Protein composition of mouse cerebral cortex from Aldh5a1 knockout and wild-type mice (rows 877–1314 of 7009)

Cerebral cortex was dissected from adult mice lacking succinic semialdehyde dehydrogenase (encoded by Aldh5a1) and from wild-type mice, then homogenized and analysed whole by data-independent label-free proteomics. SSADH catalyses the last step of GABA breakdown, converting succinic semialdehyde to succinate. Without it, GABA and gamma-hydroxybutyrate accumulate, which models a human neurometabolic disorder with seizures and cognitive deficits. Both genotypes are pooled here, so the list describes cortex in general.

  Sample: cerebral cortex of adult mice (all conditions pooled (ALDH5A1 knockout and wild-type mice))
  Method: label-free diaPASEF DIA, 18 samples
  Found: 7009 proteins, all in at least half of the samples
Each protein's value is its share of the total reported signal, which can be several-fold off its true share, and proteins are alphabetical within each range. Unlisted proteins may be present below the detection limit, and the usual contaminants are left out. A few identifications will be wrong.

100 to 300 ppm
gene	protein_id	protein_name
Abi2	P62484	Abl interactor 2
Acaa1a	Q921H8	3-ketoacyl-CoA thiolase A, peroxisomal
Aco1	P28271	Cytoplasmic aconitate hydratase
Acot13	Q9CQR4	Acyl-coenzyme A thioesterase 13
Actn1	Q7TPR4	Alpha-actinin-1
Actr3b	Q641P0	Actin-related protein 3B
Acyp1	P56376	Acylphosphatase-1
Acyp2	P56375	Acylphosphatase-2
Adk	P55264	Adenosine kinase
Adss2	P46664	Adenylosuccinate synthetase isozyme 2
Agap2	Q3UHD9	Arf-GAP with GTPase, ANK repeat and PH domain-containing protein 2
Agap3	Q8VHH5	Arf-GAP with GTPase, ANK repeat and PH domain-containing protein 3
Agk	Q9ESW4	Acylglycerol kinase, mitochondrial
Ahcyl1	Q80SW1	S-adenosylhomocysteine hydrolase-like protein 1
Ahsg	P29699	Alpha-2-HS-glycoprotein
Aifm1	Q9Z0X1	Apoptosis-inducing factor 1, mitochondrial
Aimp1	P31230	Aminoacyl tRNA synthase complex-interacting multifunctional protein 1
Ak5	Q920P5	Adenylate kinase isoenzyme 5
Akr1b1	P45376	Aldo-keto reductase family 1 member B1
Aldh1b1	Q9CZS1	Aldehyde dehydrogenase X, mitochondrial
Aldh5a1	Q8BWF0	Succinate-semialdehyde dehydrogenase, mitochondrial
Alyref	O08583	THO complex subunit 4
Anks1b	Q8BIZ1	Ankyrin repeat and sterile alpha motif domain-containing protein 1B
Anxa6	P14824	Annexin A6
Ap1g1	P22892	AP-1 complex subunit gamma-1
Ap1m1	P35585	AP-1 complex subunit mu-1
Apex1	P28352	DNA repair nuclease/redox regulator APEX1
App	P12023	Amyloid-beta precursor protein
Appl1	Q8K3H0	DCC-interacting protein 13-alpha
Arhgap1	Q5FWK3	Rho GTPase-activating protein 1
Arl3	Q9WUL7	ADP-ribosylation factor-like protein 3
Arl6ip1	Q9JKW0	ADP-ribosylation factor-like protein 6-interacting protein 1
Arpp21	Q9DCB4	cAMP-regulated phosphoprotein 21
Arsb	P50429	Arylsulfatase B
Astn1	Q61137	Astrotactin-1
Atad1	Q9D5T0	Outer mitochondrial transmembrane helix translocase
Atad3a	Q925I1	ATPase family AAA domain-containing protein 3A
Atat1	Q8K341	Alpha-tubulin N-acetyltransferase 1
Atic	Q9CWJ9	Bifunctional purine biosynthesis protein ATIC
Atp5mg	Q9CPQ8	ATP synthase F(0) complex subunit g, mitochondrial
Atp6v1g1	Q9CR51	V-type proton ATPase subunit G 1
Atp6v1g2	Q9WTT4	V-type proton ATPase subunit G 2
Atxn10	P28658	Ataxin-10
Becn1	O88597	Beclin-1
Bles03	Q8VD62	UPF0696 protein C11orf68 homolog
Blmh	Q8R016	Bleomycin hydrolase
Bola2	Q8BGS2	BolA-like protein 2
Bri3bp	Q8BXV2	BRI3-binding protein
Brk1	Q91VR8	Protein BRICK1
Brsk1	Q5RJI5	Serine/threonine-protein kinase BRSK1
Btf3l4	Q9CQH7	Transcription factor BTF3 homolog 4
C1qbp	Q8R5L1	Complement component 1 Q subcomponent-binding protein, mitochondrial
Cacna2d1	O08532	Voltage-dependent calcium channel subunit alpha-2/delta-1
Cadm3	Q99N28	Cell adhesion molecule 3
Cadm4	Q8R464	Cell adhesion molecule 4
Calu	O35887	Calumenin
Camk4	P08414	Calcium/calmodulin-dependent protein kinase type IV
Camkk2	Q8C078	Calcium/calmodulin-dependent protein kinase kinase 2
Capn5	O08688	Calpain-5
Caprin1	Q60865	Caprin-1
Cask	O70589	Peripheral plasma membrane protein CASK
Cat	P24270	Catalase
Cbx3	Q9DCC5	Cbx3 protein
Cdipt	Q8VDP6	CDP-diacylglycerol--inositol 3-phosphatidyltransferase
Cdk5	P49615	Cyclin-dependent kinase 5
Cenpv	Q9CXS4	Centromere protein V
Chchd3	D3Z0L4	Coiled-coil-helix-coiled-coil-helix domain containing 3
Chl1	P70232	Neural cell adhesion molecule L1-like protein
Chmp4b	Q9D8B3	Charged multivesicular body protein 4b
Ckap4	Q8BMK4	Cytoskeleton-associated protein 4
Clasp2	Q8BRT1	CLIP-associating protein 2
Clip2	Q9Z0H8	CAP-Gly domain-containing linker protein 2
Clstn1	Q9EPL2	Calsyntenin-1
Clu	Q06890	Clusterin
Cmas	A0A0R4J0B4	N-acylneuraminate cytidylyltransferase
Col4a2	P08122	Collagen alpha-2(IV) chain
Copa	Q8CIE6	Coatomer subunit alpha
Copb1	Q9JIF7	Coatomer subunit beta
Copb2	O55029	Coatomer subunit beta'
Copg1	Q9QZE5	Coatomer subunit gamma-1
Cops2	P61202	COP9 signalosome complex subunit 2
Coro1b	Q9WUM3	Coronin-1B
Coro1c	Q9WUM4	Coronin-1C
Cox6b1	P56391	Cytochrome c oxidase subunit 6B1
Cpe	Q00493	Carboxypeptidase E
Cplx1	P63040	Complexin-1
Cpsf6	Q6NVF9	Cleavage and polyadenylation specificity factor subunit 6
Csde1	Q91W50	Cold shock domain-containing protein E1
Csnk2b	P67871	Casein kinase II subunit beta
Csrp1	P97315	Cysteine and glycine-rich protein 1
Cstb	Q62426	Cystatin-B
Ctnnd1	P30999	Catenin delta-1
Cttnbp2	B9EJA2	Cortactin-binding protein 2
Cul3	Q9JLV5	Cullin-3
Cuta	Q9CQ89	Protein CutA
Cyb5r3	Q9DCN2	NADH-cytochrome b5 reductase 3
Cyp46a1	Q9WVK8	Cholesterol 24-hydroxylase
Cyria	Q8BHZ0	CYFIP-related Rac1 interactor A
Cyth2	P63034	Cytohesin-2
Dazap1	Q9JII5	DAZ-associated protein 1
Dbnl	Q62418	Drebrin-like protein
Dctn1	O08788	Dynactin subunit 1
Dctn3	Q9Z0Y1	Dynactin subunit 3
Ddah2	Q99LD8	Putative hydrolase DDAH2
Ddb1	Q3U1J4	DNA damage-binding protein 1
Ddx1	Q91VR5	ATP-dependent RNA helicase DDX1
Ddx17	Q501J6	Probable ATP-dependent RNA helicase DDX17
Ddx39a	Q8VDW0	ATP-dependent RNA helicase DDX39A
Ddx3x	Q62167	ATP-dependent RNA helicase DDX3X
Decr1	Q9CQ62	2,4-dienoyl-CoA reductase [(3E)-enoyl-CoA-producing], mitochondrial
Dhx9	E9QNN1	ATP-dependent RNA helicase A
Diaph1	E9PV41	Protein diaphanous homolog 1
Diras2	Q5PR73	GTP-binding protein Di-Ras2
Dlg1	E9Q9H0	Disks large homolog 1
Dlg3	P70175	Disks large homolog 3
Dmxl2	Q8BPN8	DmX-like protein 2
Dnaja2	Q9QYJ0	DnaJ homolog subfamily A member 2
Dnajb1	Q9QYJ3	DnaJ homolog subfamily B member 1
Dnajc5	P60904	DnaJ homolog subfamily C member 5
Dnajc6	Q80TZ3	Auxilin
Dnpep	Q9Z2W0	Aspartyl aminopeptidase
Dpp6	Q9Z218	A-type potassium channel modulatory protein DPP6
Dpy30	Q99LT0	Protein dpy-30 homolog
Dync1i1	O88485	Cytoplasmic dynein 1 intermediate chain 1
Dync1li2	Q6PDL0	Cytoplasmic dynein 1 light intermediate chain 2
Echs1	Q8BH95	Enoyl-CoA hydratase, mitochondrial
Eef1b	O70251	Elongation factor 1-beta
Ehd3	Q9QXY6	EH domain-containing protein 3
Eif2s3x	Q9Z0N1	Eukaryotic translation initiation factor 2 subunit 3, X-linked
Eif3c	Q8R1B4	Eukaryotic translation initiation factor 3 subunit C
Eif3d	O70194	Eukaryotic translation initiation factor 3 subunit D
Eif3g	Q9Z1D1	Eukaryotic translation initiation factor 3 subunit G
Eif3k	Q9DBZ5	Eukaryotic translation initiation factor 3 subunit K
Eif4e	P63073	Eukaryotic translation initiation factor 4E
Elavl1	P70372	ELAV-like protein 1
Endod1	Q8C522	Endonuclease domain-containing 1 protein
Eno3	P21550	Beta-enolase
Eprs1	Q8CGC7	Bifunctional glutamate/proline--tRNA ligase
Etfdh	Q921G7	Electron transfer flavoprotein-ubiquinone oxidoreductase, mitochondrial
Ewsr1	Q61545	RNA-binding protein EWS
F6RPJ9	F6RPJ9	
Faah	O08914	Fatty-acid amide hydrolase 1
Fam98b	Q80VD1	Protein FAM98B
Farp1	F8VPU2	FERM, ARHGEF and pleckstrin domain-containing protein 1
Farsb	Q9WUA2	Phenylalanine--tRNA ligase beta subunit
Fech	P22315	Ferrochelatase, mitochondrial
Fis1	Q9CQ92	Mitochondrial fission 1 protein
Fkbp1b	Q9Z2I2	Peptidyl-prolyl cis-trans isomerase FKBP1B
Fkbp2	P45878	Peptidyl-prolyl cis-trans isomerase FKBP2
Fkbp3	Q62446	Peptidyl-prolyl cis-trans isomerase FKBP3
Fnbp1l	E9PUI5	Formin-binding protein 1-like
Fth1	P09528	Ferritin heavy chain
Fubp1	Q3TUE1	Far upstream element-binding protein 1
G3bp2	P97379	Ras GTPase-activating protein-binding protein 2
Gabbr1	Q9WV18	Gamma-aminobutyric acid type B receptor subunit 1
Gars1	Q9CZD3	Glycine--tRNA ligase
Gatd1	Q8BFQ8	Glutamine amidotransferase-like class 1 domain-containing protein 1
Gdap1	O88741	Ganglioside-induced differentiation-associated protein 1
Gde1	Q9JL56	Glycerophosphodiester phosphodiesterase 1
Gdpd1	Q9CRY7	Lysophospholipase D GDPD1
Git1	Q68FF6	ARF GTPase-activating protein GIT1
Glod4	Q9CPV4	Glyoxalase domain-containing protein 4
Gm49510	A0A2R8W6I7	SH3 domain-binding protein 1
Gmfb	Q9CQI3	Glia maturation factor beta
Gnai1	B2RSH2	Guanine nucleotide-binding protein G(i) subunit alpha-1
Gnas	P63094	Guanine nucleotide-binding protein G(s) subunit alpha isoforms short
Gnaz	O70443	Guanine nucleotide-binding protein G(z) subunit alpha
Gng7	Q61016	Guanine nucleotide-binding protein G(I)/G(S)/G(O) subunit gamma-7
Gpd1	P13707	Glycerol-3-phosphate dehydrogenase [NAD(+)], cytoplasmic
Gphn	Q8BUV3	Gephyrin
Gpr158	Q8C419	Metabotropic glycine receptor
Gpr37l1	Q99JG2	G-protein coupled receptor 37-like 1
Gps1	G3UXW9	COP9 signalosome complex subunit 1
Grin1	A2AI21	Glutamate receptor
Grm2	Q14BI2	Metabotropic glutamate receptor 2
Grm3	Q9QYS2	Metabotropic glutamate receptor 3
Gsn	P13020	Gelsolin
Gsto1	O09131	Glutathione S-transferase omega-1
H1-0	P10922	Histone H1.0
H2ac21	Q64522	Histone H2A type 2-B
H2az1/H2az2	P0C0S6	Histone H2A.Z
Hadh	Q61425	Hydroxyacyl-coenzyme A dehydrogenase, mitochondrial
Hagh	Q99KB8	Hydroxyacylglutathione hydrolase, mitochondrial
Hars2	Q99KK9	Histidine--tRNA ligase, mitochondrial
Hmgb3	O54879	High mobility group protein B3
Hnrnpab	Q99020	Heterogeneous nuclear ribonucleoprotein A/B
Hnrnph1	O35737	Heterogeneous nuclear ribonucleoprotein H
Homer1	Q9Z2Y3	Homer protein homolog 1
Hopx	Q8R1H0	Homeodomain-only protein
Hras	Q61411	GTPase HRas
Hsd17b4	P51660	Peroxisomal multifunctional enzyme type 2
Hspa4l	P48722	Heat shock 70 kDa protein 4L
Hyou1	Q9JKR6	Hypoxia up-regulated protein 1
Icam5	Q60625	Intercellular adhesion molecule 5
Igsf21	Q7TNR6	Immunoglobulin superfamily member 21
Ipo5	Q8BKC5	Importin-5
Iqsec1	A0A1D5RM83	IQ motif and Sec7 domain 1
Itpa	Q9D892	Inosine triphosphate pyrophosphatase
Itpka	Q8R071	Inositol-trisphosphate 3-kinase A
Kctd16	Q5DTY9	BTB/POZ domain-containing protein KCTD16
Khdrbs1	Q60749	KH domain-containing, RNA-binding, signal transduction-associated protein 1
Kiaa0513	Q8R0A7	Uncharacterized protein KIAA0513
Kif5b	Q61768	Kinesin-1 heavy chain
Kras	P32883	GTPase KRas
Krt8	P11679	Keratin, type II cytoskeletal 8
Lap3	Q9CPY7	Cytosol aminopeptidase
Lbh	Q9CX60	Protein LBH
Lgals1	P16045	Galectin-1
Lgalsl	Q8VED9	Galectin-related protein
Lgi1	Q9JIA1	Leucine-rich glioma-inactivated protein 1
Lin7c	O88952	Protein lin-7 homolog C
Lingo1	Q9D1T0	Leucine-rich repeat and immunoglobulin-like domain-containing nogo receptor-interacting protein 1
Lmna	P48678	Prelamin-A/C
Lnpk	Q7TQ95	Endoplasmic reticulum junction formation protein lunapark
Lonp1	Q8CGK3	Lon protease homolog, mitochondrial
Lrp1	Q91ZX7	Prolow-density lipoprotein receptor-related protein 1
Lrrc59	Q922Q8	Leucine-rich repeat-containing protein 59
Lrrc7	Q80TE7	Leucine-rich repeat-containing protein 7
Lsm3	P62311	U6 snRNA-associated Sm-like protein LSm3
Lta4h	P24527	Leukotriene A-4 hydrolase
Lxn	P70202	Latexin
Macroh2a2	Q8CCK0	Core histone macro-H2A.2
Maoa	Q64133	Amine oxidase [flavin-containing] A
Map2k2	Q63932	Dual specificity mitogen-activated protein kinase kinase 2
Mars1	E9QB02	Methionine--tRNA ligase, cytoplasmic
Mcts1	Q9DB27	Malignant T-cell-amplified sequence 1
Me3	Q8BMF3	NADP-dependent malic enzyme, mitochondrial
Mgll	O35678	Monoglyceride lipase
Mgst3	Q9CPU4	Glutathione S-transferase 3, mitochondrial
Mogs	Q80UM7	Mannosyl-oligosaccharide glucosidase
Mpc2	Q9D023	Mitochondrial pyruvate carrier 2
Mpp2	Q9WV34	MAGUK p55 subfamily member 2
Mpst	Q99J99	3-mercaptopyruvate sulfurtransferase
Mrpl12	Q9DB15	Large ribosomal subunit protein bL12m
Mtch1	Q791T5	Mitochondrial carrier homolog 1
Mtnd1	P03888	NADH-ubiquinone oxidoreductase chain 1
Mtx2	O88441	Metaxin-2
Myef2	Q8C854	Myelin expression factor 2
Myh11	A0A338P6K2	Myosin-11
Nap1l1	P28656	Nucleosome assembly protein 1-like 1
Napg	Q9CWZ7	Gamma-soluble NSF attachment protein
Nars1	Q8BP47	Asparagine--tRNA ligase, cytoplasmic
Nbea	Q9EPN1	Neurobeachin
Nceh1	Q8BLF1	Neutral cholesterol ester hydrolase 1
Ndrg4	Q8BTG7	Protein NDRG4
Ndufa11	G5E814	NADH dehydrogenase [ubiquinone] 1 alpha subcomplex subunit 11
Ndufa3	Q9CQ91	NADH dehydrogenase [ubiquinone] 1 alpha subcomplex subunit 3
Ndufa7	Q9Z1P6	NADH dehydrogenase [ubiquinone] 1 alpha subcomplex subunit 7
Ndufb10	Q9DCS9	NADH dehydrogenase [ubiquinone] 1 beta subcomplex subunit 10
Ndufs4	Q9CXZ1	NADH dehydrogenase [ubiquinone] iron-sulfur protein 4, mitochondrial
Ndufs5	Q99LY9	NADH dehydrogenase [ubiquinone] iron-sulfur protein 5
Ndufs8	Q8K3J1	NADH dehydrogenase [ubiquinone] iron-sulfur protein 8, mitochondrial
Nefh	P19246	Neurofilament heavy polypeptide
Nherf1	P70441	Na(+)/H(+) exchange regulatory cofactor NHE-RF1
Nmt1	O70310	Glycylpeptide N-tetradecanoyltransferase 1
Nono	Q99K48	Non-POU domain-containing octamer-binding protein
Npy	P57774	Pro-neuropeptide Y
Nrgn	P60761	Neurogranin
Nt5dc2	A0A2I3BR81	5'-nucleotidase domain containing 2
Nt5dc3	Q3UHB1	5'-nucleotidase domain-containing protein 3
Ntrk2	P15209	BDNF/NT-3 growth factors receptor
Nudt10/Nudt11	P0C027	Diphosphoinositol polyphosphate phosphohydrolase 3-alpha
Numbl	O08919	Numb-like protein
Ociad1	Q9CRD0	OCIA domain-containing protein 1
Ociad2	Q9D8W7	OCIA domain-containing protein 2
Opa1	P58281	Dynamin-like GTPase OPA1, mitochondrial
Opa3	Q505D7	Optic atrophy 3 protein homolog
Opcml	G5E8G3	Opioid binding protein/cell adhesion molecule-like
Paip1	F6Y616	Polyadenylate-binding protein-interacting protein 1
Pak1	G5E884	non-specific serine/threonine protein kinase
Pcdh1	F7BJK1	Protocadherin 1
Pdcd5	P56812	Programmed cell death protein 5
Pdcd6	P12815	Programmed cell death protein 6
Pde1a	Q61481	Dual specificity calcium/calmodulin-dependent 3',5'-cyclic nucleotide phosphodiesterase 1A
Pdhx	Q8BKZ9	Pyruvate dehydrogenase protein X component, mitochondrial
Pfdn1	Q9CWM4	Prefoldin subunit 1
Pfkp	Q9WUA3	ATP-dependent 6-phosphofructokinase, platelet type
Pgam5	Q8BX10	Serine/threonine-protein phosphatase PGAM5, mitochondrial
Pgp	Q8CHP8	Glycerol-3-phosphate phosphatase
Phactr1	Q2M3X8	Phosphatase and actin regulator 1
Pip4k2a	O70172	Phosphatidylinositol 5-phosphate 4-kinase type-2 alpha
Pitpnc1	Q8K4R4	Cytoplasmic phosphatidylinositol transfer protein 1
Plec	Q9QXS1	Plectin
Plgrkt	Q9D3P8	Plasminogen receptor (KT)
Plpp3	Q99JY8	Phospholipid phosphatase 3
Plppr3	Q7TPB0	Phospholipid phosphatase-related protein type 3
Pnpo	Q91XF0	Pyridoxine-5'-phosphate oxidase
Ppa2	Q91VM9	Inorganic pyrophosphatase 2, mitochondrial
Ppm1e	Q80TL0	Protein phosphatase 1E
Ppm1h	Q3UYC0	Protein phosphatase 1H
Ppme1	Q8BVQ5	Protein phosphatase methylesterase 1
Ppp1r2	Q9DCL8	Protein phosphatase inhibitor 2
Ppp2r5e	Q61151	Serine/threonine-protein phosphatase 2A 56 kDa regulatory subunit epsilon isoform
Ppp5c	Q60676	Serine/threonine-protein phosphatase 5
Prkar1a	Q9DBC7	cAMP-dependent protein kinase type I-alpha regulatory subunit
Prkar1b	P12849	cAMP-dependent protein kinase type I-beta regulatory subunit
Prkca	Q4VA93	Protein kinase C
Prkci	Q62074	Protein kinase C iota type
Prkcsh	O08795	Glucosidase 2 subunit beta
Prmt1	Q9JIF0	Protein arginine N-methyltransferase 1
Prpf19	Q99KP6	Pre-mRNA-processing factor 19
Prpf39	E9QJV4	Pre-mRNA-processing factor 39
Prps1	Q9D7G0	Ribose-phosphate pyrophosphokinase 1
Prrt1	O35449	Proline-rich transmembrane protein 1
Prxl2b	Q9DB60	Prostamide/prostaglandin F synthase
Psip1	Q99JF8	PC4 and SFRS1-interacting protein
Psma2	P49722	Proteasome subunit alpha type-2
Psma4	Q9R1P0	Proteasome subunit alpha type-4
Psmb5	O55234	Proteasome subunit beta type-5
Psmb7	P70195	Proteasome subunit beta type-7
Psmb8	P28063	Proteasome subunit beta type-8
Psmc1	P62192	26S proteasome regulatory subunit 4
Psmc2	P46471	26S proteasome regulatory subunit 7
Psmc3	O88685	26S proteasome regulatory subunit 6A
Psmc4	P54775	26S proteasome regulatory subunit 6B
Psmc5	P62196	26S proteasome regulatory subunit 8
Psmd13	Q9WVJ2	26S proteasome non-ATPase regulatory subunit 13
Psmd4	O35226	26S proteasome non-ATPase regulatory subunit 4
Psmd7	P26516	26S proteasome non-ATPase regulatory subunit 7
Pspc1	Q8R326	Paraspeckle component 1
Ptbp2	Q91Z31	Polypyrimidine tract-binding protein 2
Ptgds	O09114	Prostaglandin-H2 D-isomerase
Ptk2	P34152	Focal adhesion kinase 1
Ptpn11	P35235	Tyrosine-protein phosphatase non-receptor type 11
Ptprd	Q64487	Receptor-type tyrosine-protein phosphatase delta
Pycr1	Q922W5	Pyrroline-5-carboxylate reductase 1, mitochondrial
Rab13	Q9DD03	Ras-related protein Rab-13
Rab18	P35293	Ras-related protein Rab-18
Rab2b	P59279	Ras-related protein Rab-2B
Rab4a	P56371	Ras-related protein Rab-4A
Rabif	Q91X96	Guanine nucleotide exchange factor MSS4
Rap1b	Q99JI6	Ras-related protein Rap-1b
Rasal1	Q9Z268	RasGAP-activating-like protein 1
Rbfox2	Q8BP71	RNA binding protein fox-1 homolog 2
Rbm8a	Q9CWZ3	RNA-binding protein 8A
Rbmx	Q9WV02	RNA-binding motif protein, X chromosome
Rdh14	Q9ERI6	Retinol dehydrogenase 14
Reep1	Q8BGH4	Receptor expression-enhancing protein 1
Rgs7	A0A0A6YW36	Regulator of G protein signaling 7
Rida	P52760	2-iminobutanoate/2-iminopropanoate deaminase
Rock2	F8VPK5	Rho-associated protein kinase
Rogdi	Q3TDK6	Protein rogdi homolog
Rpl13a	P19253	Large ribosomal subunit protein uL13
Rpl35	Q6ZWV7	Large ribosomal subunit protein uL29
Rpl36a	P83882	Large ribosomal subunit protein eL42
Rpl38	Q9JJI8	Large ribosomal subunit protein eL38
Rpn2	A2ACG7	Dolichyl-diphosphooligosaccharide--protein glycosyltransferase subunit 2
Rps17	P63276	Small ribosomal subunit protein eS17
Rps29	P62274	Small ribosomal subunit protein uS14
Rps3a	P97351	Small ribosomal subunit protein eS1
Rps5	P97461	Small ribosomal subunit protein uS7
Rps6	P62754	Small ribosomal subunit protein eS6
S100a13	P97352	Protein S100-A13
Safb	D3YXK2	Scaffold attachment factor B1
Sar1a	Q99JZ4	small monomeric GTPase
Sarnp	Q9D1J3	SAP domain-containing ribonucleoprotein
Scai	Q8C8N2	Protein SCAI
Scn1b	P97952	Sodium channel regulatory subunit beta-1
Scn2a	B1AWN6	Sodium channel protein type 2 subunit alpha
Scp2	P32020	Sterol carrier protein 2
Sec22b	O08547	Vesicle-trafficking protein SEC22b
Sec23a	Q01405	Protein transport protein Sec23A
Sepsecs	Q6P6M7	O-phosphoseryl-tRNA(Sec) selenium transferase
Septin6	Q9R1T4	Septin-6
Septin9	Q80UG5	Septin-9
Shank2	Q80Z38	SH3 and multiple ankyrin repeat domains protein 2
Shisa4	Q8CA71	Protein shisa-4
Sirt2	Q8VDQ8	NAD-dependent protein deacetylase sirtuin-2
Slc17a6	Q8BLE7	Vesicular glutamate transporter 2
Slc25a1	Q8JZU2	Tricarboxylate transport protein, mitochondrial
Slc25a18	Q9DB41	Mitochondrial glutamate carrier 2
Slc25a23	Q6GQS1	Mitochondrial adenyl nucleotide antiporter SLC25A23
Slc4a10	Q5DTL9	Sodium-driven chloride bicarbonate exchanger
Slitrk1	Q810C1	SLIT and NTRK-like protein 1
Smap2	Q7TN29	Stromal membrane-associated protein 2
Sms	P97355	Spermine synthase
Snap47	Q8R570	Synaptosomal-associated protein 47
Snd1	Q78PY7	Staphylococcal nuclease domain-containing protein 1
Snu13	Q9D0T1	NHP2-like protein 1
Sort1	Q6PHU5	Sortilin
Spcs2	Q9CYN2	Signal peptidase complex subunit 2
Spr	Q91XH5	Sepiapterin reductase
Src	P05480	Proto-oncogene tyrosine-protein kinase Src
Srsf10	Q9R0U0	Serine/arginine-rich splicing factor 10
Strap	Q9Z1Z2	Serine-threonine kinase receptor-associated protein
Strn4	P58404	Striatin-4
Stub1	Q9WUD1	E3 ubiquitin-protein ligase CHIP
Stum	Q0VBF8	Protein stum homolog
Stx12	Q9ER00	Syntaxin-12
Stx6	Q9JKK1	Syntaxin-6
Stxbp5	Q8K400	Syntaxin-binding protein 5
Sult4a1	P63046	Sulfotransferase 4A1
Syngap1	F6SEU4	Ras/Rap GTPase-activating protein SynGAP
Synpo	Q8CC35	Synaptopodin
Tanc2	A2A690	Protein TANC2
Tbc1d24	Q3UUG6	TBC1 domain family member 24
Tceal5	Q8CCT4	Transcription elongation factor A protein-like 5
Tfg	Q9Z1A1	TFG protein
Timm50	Q9D880	Mitochondrial import inner membrane translocase subunit TIM50
Tln2	A0A1L1SQ51	Talin 2
Tmed10	Q9D1D4	Transmembrane emp24 domain-containing protein 10
Tmed9	Q99KF1	Transmembrane emp24 domain-containing protein 9
Tmod2	Q9JKK7	Tropomodulin-2
Tmpo	Q61029	Lamina-associated polypeptide 2, isoforms beta/delta/epsilon/gamma
Tmsb10	Q6ZWY8	Thymosin beta-10
Tmx1	Q8VBT0	Thioredoxin-related transmembrane protein 1
Tnik	B2RQ80	non-specific serine/threonine protein kinase
Tpp2	Q64514	Tripeptidyl-peptidase 2
Trappc3	O55013	Trafficking protein particle complex subunit 3
Trim2	Q9ESN6	Tripartite motif-containing protein 2
Tsc22d1	P62500	TSC22 domain family protein 1
Tst	P52196	Thiosulfate sulfurtransferase
Ttr	P07309	Transthyretin
Ttyh1	Q9D3A9	Protein tweety homolog 1
Txndc17	Q9CQM5	Thioredoxin domain-containing protein 17
Txnl1	Q8CDN6	Thioredoxin-like protein 1
Uba2	Q9Z1F9	SUMO-activating enzyme subunit 2
Ube2i	P63280	SUMO-conjugating enzyme UBC9
Ube3a	O08759	Ubiquitin-protein ligase E3A
Ubqln1	Q8R317	Ubiquilin-1
Ubxn1	Q922Y1	UBX domain-containing protein 1
Ubxn7	G5E8R8	UBX domain-containing protein 7
Uchl3	Q9JKB1	Ubiquitin carboxyl-terminal hydrolase isozyme L3
Urm1	Q9D2P4	Ubiquitin-related modifier 1
Usp9x	P70398	Ubiquitin carboxyl-terminal hydrolase 9X
Vamp2	P63044	Vesicle-associated membrane protein 2
Vars1	Q9Z1Q9	Valine--tRNA ligase
Vat1l	Q80TB8	Synaptic vesicle membrane protein VAT-1 homolog-like
Vcl	Q64727	Vinculin
Vma21	Q78T54	Vacuolar ATPase assembly integral membrane protein Vma21
Vps26b	Q8C0E2	Vacuolar protein sorting-associated protein 26B
Vps4b	P46467	Vacuolar protein sorting-associated protein 4B
Wars1	P32921	Tryptophan--tRNA ligase, cytoplasmic
Wbp2	P97765	WW domain-binding protein 2
Wdr13	Q91V09	WD repeat-containing protein 13
Wdr45	Q91VM3	WD repeat domain phosphoinositide-interacting protein 4
Xpnpep1	Q3UE92	Xaa-Pro aminopeptidase 1
Zc2hc1a	Q8BJH1	Zinc finger C2HC domain-containing protein 1A